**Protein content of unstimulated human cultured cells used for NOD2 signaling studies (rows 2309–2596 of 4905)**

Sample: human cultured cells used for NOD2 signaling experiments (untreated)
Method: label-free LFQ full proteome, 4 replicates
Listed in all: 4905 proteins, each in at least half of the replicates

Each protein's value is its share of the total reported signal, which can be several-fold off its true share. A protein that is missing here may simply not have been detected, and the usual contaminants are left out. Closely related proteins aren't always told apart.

2309. NUP35 [Q8NFH5]	37 ppm
2310. MRPL3 [P09001]	37 ppm
2311. PIR [O00625]	37 ppm
2312. ZNF318 [Q5VUA4]	37 ppm
2313. QRICH1 [Q2TAL8]	37 ppm
2314. ASPH [Q12797]	36 ppm
2315. ZMYM3 [Q14202]	36 ppm
2316. TMT1B [Q6UX53]	36 ppm
2317. CD44 [P16070]	36 ppm
2318. NEMF [O60524]	36 ppm
2319. MARCKS [P29966]	36 ppm
2320. MRPL9 [Q9BYD2]	36 ppm
2321. SEL1L [Q9UBV2]	36 ppm
2322. USP19 [O94966]	36 ppm
2323. RAD54L2 [Q9Y4B4]	36 ppm
2324. CLPP [Q16740]	36 ppm
2325. IRF2BP1 [Q8IU81]	36 ppm
2326. SCARB2 [Q14108]	36 ppm
2327. CPD [O75976]	36 ppm
2328. IPO11 [Q9UI26]	36 ppm
2329. NAGK [Q9UJ70]	36 ppm
2330. MRPL15 [Q9P015]	36 ppm
2331. CHMP2A [O43633]	36 ppm
2332. PSME4 [Q14997]	36 ppm
2333. TXN2 [Q99757]	36 ppm
2334. SLC1A4 [P43007]	36 ppm
2335. PIP4K2A [P48426]	36 ppm
2336. SYAP1 [Q96A49]	36 ppm
2337. GIT1 [Q9Y2X7]	36 ppm
2338. DHRS9 [Q9BPW9]	36 ppm
2339. PI4KB [Q9UBF8]	36 ppm
2340. GALT [P07902]	36 ppm
2341. NAPG [Q99747]	36 ppm
2342. FKBP15 [Q5T1M5]	36 ppm
2343. LSM14A [Q8ND56]	36 ppm
2344. RRP1B [Q14684]	36 ppm
2345. WASF2 [Q9Y6W5]	36 ppm
2346. GLRX5 [Q86SX6]	36 ppm
2347. PGRMC1 [O00264]	35 ppm
2348. ACAP2 [Q15057]	35 ppm
2349. SLC29A1 [Q99808]	35 ppm
2350. CTBP2 [P56545]	35 ppm
2351. SLC4A1AP [Q9BWU0]	35 ppm
2352. NUP188 [Q5SRE5]	35 ppm
2353. STAG2 [Q8N3U4]	35 ppm
2354. PANK4 [Q9NVE7]	35 ppm
2355. MBD3 [O95983]	35 ppm
2356. VTA1 [Q9NP79]	35 ppm
2357. DDX41 [Q9UJV9]	35 ppm
2358. ELP3 [Q9H9T3]	35 ppm
2359. POLR2E [P19388]	35 ppm
2360. ATAD1 [Q8NBU5]	35 ppm
2361. UBE3C [Q15386]	35 ppm
2362. ATG7 [O95352]	35 ppm
2363. TASOR [Q9UK61]	35 ppm
2364. GNPAT [O15228]	35 ppm
2365. GK/GK3 [P32189]	35 ppm
2366. ARPP19 [P56211]	35 ppm
2367. SHMT1 [P34896]	35 ppm
2368. NUP43 [Q8NFH3]	35 ppm
2369. NOSIP [Q9Y314]	35 ppm
2370. DBR1 [Q9UK59]	35 ppm
2371. GATAD2B [Q8WXI9]	35 ppm
2372. SLC7A5 [Q01650]	35 ppm
2373. TATDN1 [Q6P1N9]	35 ppm
2374. NIT1 [Q86X76]	35 ppm
2375. SCAF8 [Q9UPN6]	35 ppm
2376. GTF2F1 [P35269]	35 ppm
2377. STOM [P27105]	35 ppm
2378. WRN [Q14191]	35 ppm
2379. RPS6KB1 [P23443]	35 ppm
2380. TMED5 [Q9Y3A6]	35 ppm
2381. GNL1 [P36915]	35 ppm
2382. VAMP3 [Q15836]	34 ppm
2383. HECTD1 [Q9ULT8]	34 ppm
2384. NCAPD3 [P42695]	34 ppm
2385. GLIPR2 [Q9H4G4]	34 ppm
2386. MAIP1 [Q8WWC4]	34 ppm
2387. SRGAP2 [O75044]	34 ppm
2388. CLASP1 [Q7Z460]	34 ppm
2389. KIAA0930 [Q6ICG6]	34 ppm
2390. ACADS [P16219]	34 ppm
2391. UTP4 [Q969X6]	34 ppm
2392. FAR1 [Q8WVX9]	34 ppm
2393. DDX54 [Q8TDD1]	34 ppm
2394. FBP1 [P09467]	34 ppm
2395. TRMT1L [Q7Z2T5]	34 ppm
2396. BMS1 [Q14692]	34 ppm
2397. CD70 [P32970]	34 ppm
2398. XRCC4 [Q13426]	34 ppm
2399. AGTRAP [Q6RW13]	34 ppm
2400. OTUD4 [Q01804]	34 ppm
2401. TRAPPC11 [Q7Z392]	34 ppm
2402. EXOC5 [O00471]	34 ppm
2403. ELP2 [Q6IA86]	34 ppm
2404. AK6 [Q9Y3D8]	34 ppm
2405. MT1E/MT1L [P04732]	34 ppm
2406. CES3 [Q6UWW8]	34 ppm
2407. AKT1 [P31749]	34 ppm
2408. MORC3 [Q14149]	34 ppm
2409. PITHD1 [Q9GZP4]	33 ppm
2410. LIMS1 [P48059]	33 ppm
2411. LACTB [P83111]	33 ppm
2412. SLC44A1 [Q8WWI5]	33 ppm
2413. PTPA [Q15257]	33 ppm
2414. GTPBP6 [O43824]	33 ppm
2415. EPN1 [Q9Y6I3]	33 ppm
2416. DDX60L [Q5H9U9]	33 ppm
2417. USP4 [Q13107]	33 ppm
2418. BECN1 [Q14457]	33 ppm
2419. PEA15 [Q15121]	33 ppm
2420. NIF3L1 [Q9GZT8]	33 ppm
2421. NOP16 [Q9Y3C1]	33 ppm
2422. ALDH6A1 [Q02252]	33 ppm
2423. SHTN1 [A0MZ66]	33 ppm
2424. NDUFB5 [O43674]	33 ppm
2425. DHCR7 [Q9UBM7]	33 ppm
2426. LARP4B [Q92615]	33 ppm
2427. USP8 [P40818]	33 ppm
2428. NPM3 [O75607]	33 ppm
2429. SUMF2 [Q8NBJ7]	33 ppm
2430. HACD3 [Q9P035]	33 ppm
2431. CNOT9 [Q92600]	33 ppm
2432. RALB [P11234]	33 ppm
2433. GPATCH4 [Q5T3I0]	33 ppm
2434. TRMT1 [Q9NXH9]	33 ppm
2435. MRPL49 [Q13405]	33 ppm
2436. MGST1 [P10620]	33 ppm
2437. PLEKHO2 [Q8TD55]	33 ppm
2438. UBXN7 [O94888]	33 ppm
2439. DNAAF5 [Q86Y56]	33 ppm
2440. GBA1 [P04062]	33 ppm
2441. ZCCHC8 [Q6NZY4]	33 ppm
2442. TMEM30A [Q9NV96]	33 ppm
2443. TSG101 [Q99816]	33 ppm
2444. SYNGR2 [O43760]	33 ppm
2445. SATB2 [Q9UPW6]	33 ppm
2446. CWF19L1 [Q69YN2]	33 ppm
2447. ECHDC1 [Q9NTX5]	33 ppm
2448. ENY2 [Q9NPA8]	33 ppm
2449. FXR2 [P51116]	33 ppm
2450. DENND3 [A2RUS2]	32 ppm
2451. DNAJC21 [Q5F1R6]	32 ppm
2452. PYCR3 [Q53H96]	32 ppm
2453. GNA13 [Q14344]	32 ppm
2454. VAV3 [Q9UKW4]	32 ppm
2455. DOK2 [O60496]	32 ppm
2456. ZNRD2 [O60232]	32 ppm
2457. AMPD2 [Q01433]	32 ppm
2458. SCD [O00767]	32 ppm
2459. UBE2E1 [P51965]	32 ppm
2460. LARP7 [Q4G0J3]	32 ppm
2461. VPS16 [Q9H269]	32 ppm
2462. TTC4 [O95801]	32 ppm
2463. CLIP1 [P30622]	32 ppm
2464. TRIT1 [Q9H3H1]	32 ppm
2465. CDC73 [Q6P1J9]	32 ppm
2466. WDR55 [Q9H6Y2]	32 ppm
2467. DCUN1D1 [Q96GG9]	32 ppm
2468. EXOSC2 [Q13868]	32 ppm
2469. MGAT2 [Q10469]	32 ppm
2470. UTP18 [Q9Y5J1]	32 ppm
2471. NR3C1 [P04150]	32 ppm
2472. AAAS [Q9NRG9]	32 ppm
2473. MVD [P53602]	32 ppm
2474. PPAT [Q06203]	32 ppm
2475. UTRN [P46939]	32 ppm
2476. RANBP9 [Q96S59]	32 ppm
2477. SPC25 [Q9HBM1]	32 ppm
2478. ARSB [P15848]	32 ppm
2479. PICALM [Q13492]	32 ppm
2480. LTV1 [Q96GA3]	32 ppm
2481. SPTLC1 [O15269]	32 ppm
2482. ANAPC7 [Q9UJX3]	32 ppm
2483. CCS [O14618]	32 ppm
2484. PUS7 [Q96PZ0]	31 ppm
2485. TBC1D9B [Q66K14]	31 ppm
2486. PTPN23 [Q9H3S7]	31 ppm
2487. NMD3 [Q96D46]	31 ppm
2488. SEPTIN8 [Q92599]	31 ppm
2489. TRRAP [Q9Y4A5]	31 ppm
2490. KYAT3 [Q6YP21]	31 ppm
2491. CTDSPL2 [Q05D32]	31 ppm
2492. PPIL4 [Q8WUA2]	31 ppm
2493. DCTN4 [Q9UJW0]	31 ppm
2494. NIPSNAP1 [Q9BPW8]	31 ppm
2495. EXOSC5 [Q9NQT4]	31 ppm
2496. RNF126 [Q9BV68]	31 ppm
2497. UFD1 [Q92890]	31 ppm
2498. RIC8A [Q9NPQ8]	31 ppm
2499. LAMTOR3 [Q9UHA4]	31 ppm
2500. STAM2 [O75886]	31 ppm
2501. AACS [Q86V21]	31 ppm
2502. UTP6 [Q9NYH9]	31 ppm
2503. PRPSAP2 [O60256]	31 ppm
2504. APOOL [Q6UXV4]	31 ppm
2505. NDUFB7 [P17568]	31 ppm
2506. LPP [Q93052]	31 ppm
2507. SNTB1 [Q13884]	31 ppm
2508. MRPL17 [Q9NRX2]	31 ppm
2509. EGLN1 [Q9GZT9]	31 ppm
2510. RNF114 [Q9Y508]	31 ppm
2511. HEATR5B [Q9P2D3]	31 ppm
2512. NOL11 [Q9H8H0]	31 ppm
2513. MRPS9 [P82933]	31 ppm
2514. RRP8 [O43159]	31 ppm
2515. DENR [O43583]	31 ppm
2516. FAHD2A/FAHD2B [Q96GK7]	31 ppm
2517. PDIA5 [Q14554]	31 ppm
2518. MARK2 [Q7KZI7]	31 ppm
2519. KIF4A [O95239]	31 ppm
2520. COMMD3-BMI1 [R4GMX3]	31 ppm
2521. MGAT1 [P26572]	31 ppm
2522. OSTC [Q9NRP0]	31 ppm
2523. GMPR2 [Q9P2T1]	31 ppm
2524. R3HDM1 [Q15032]	30 ppm
2525. DHX29 [Q7Z478]	30 ppm
2526. NCF4 [Q15080]	30 ppm
2527. SNRPG/SNRPGP15 [P62308]	30 ppm
2528. MCCC1 [Q96RQ3]	30 ppm
2529. OXA1L [Q15070]	30 ppm
2530. LY75 [O60449]	30 ppm
2531. TRIP10 [Q15642]	30 ppm
2532. AGO2 [Q9UKV8]	30 ppm
2533. MFAP1 [P55081]	30 ppm
2534. SLC35B2 [Q8TB61]	30 ppm
2535. CDC40 [O60508]	30 ppm
2536. PC [P11498]	30 ppm
2537. AAMDC [Q9H7C9]	30 ppm
2538. PIGS [Q96S52]	30 ppm
2539. CUL5 [Q93034]	30 ppm
2540. ASL [P04424]	30 ppm
2541. PTCD3 [Q96EY7]	30 ppm
2542. WBP2 [Q969T9]	30 ppm
2543. SH3GLB2 [Q9NR46]	30 ppm
2544. CFAP20 [Q9Y6A4]	30 ppm
2545. LANCL1 [O43813]	30 ppm
2546. RLIG1 [Q8N999]	30 ppm
2547. INTS1 [Q8N201]	30 ppm
2548. MRPL47 [Q9HD33]	30 ppm
2549. TRAF2 [Q12933]	30 ppm
2550. NOP14 [P78316]	30 ppm
2551. WNK1 [Q9H4A3]	30 ppm
2552. DIMT1 [Q9UNQ2]	30 ppm
2553. TXNDC9 [O14530]	30 ppm
2554. DGLUCY [Q7Z3D6]	30 ppm
2555. TRIP11 [Q15643]	30 ppm
2556. ATP6V1F [Q16864]	30 ppm
2557. STAT6 [P42226]	30 ppm
2558. PNO1 [Q9NRX1]	30 ppm
2559. NDC1 [Q9BTX1]	30 ppm
2560. PRPF38A [Q8NAV1]	30 ppm
2561. SPC24 [Q8NBT2]	30 ppm
2562. GOT1 [P17174]	29 ppm
2563. CGGBP1 [Q9UFW8]	29 ppm
2564. POLR1B [Q9H9Y6]	29 ppm
2565. POLR1E [Q9GZS1]	29 ppm
2566. ACSL1 [P33121]	29 ppm
2567. ISG15 [P05161]	29 ppm
2568. ISOC1 [Q96CN7]	29 ppm
2569. LILRB4 [Q8NHJ6]	29 ppm
2570. BCKDHA [P12694]	29 ppm
2571. DIAPH2 [O60879]	29 ppm
2572. STX12 [Q86Y82]	29 ppm
2573. CEBPA [P49715]	29 ppm
2574. DDRGK1 [Q96HY6]	29 ppm
2575. AP2S1 [P53680]	29 ppm
2576. THYN1 [Q9P016]	29 ppm
2577. TSNAX [Q99598]	29 ppm
2578. UTP20 [O75691]	29 ppm
2579. TBK1 [Q9UHD2]	29 ppm
2580. NDRG3 [Q9UGV2]	29 ppm
2581. SRP19 [P09132]	29 ppm
2582. REEP5 [Q00765]	29 ppm
2583. DNAJC10 [Q8IXB1]	29 ppm
2584. HAX1 [O00165]	29 ppm
2585. COIL [P38432]	29 ppm
2586. FLAD1 [Q8NFF5]	29 ppm
2587. SQSTM1 [Q13501]	29 ppm
2588. TNS3 [Q68CZ2]	29 ppm
2589. CWC22 [Q9HCG8]	29 ppm
2590. TCF25 [Q9BQ70]	29 ppm
2591. ZNF622 [Q969S3]	29 ppm
2592. CNOT2 [Q9NZN8]	29 ppm
2593. BRD2 [P25440]	29 ppm
2594. PWP1 [Q13610]	29 ppm
2595. GTF2B [Q00403]	29 ppm
2596. TELO2 [Q9Y4R8]	29 ppm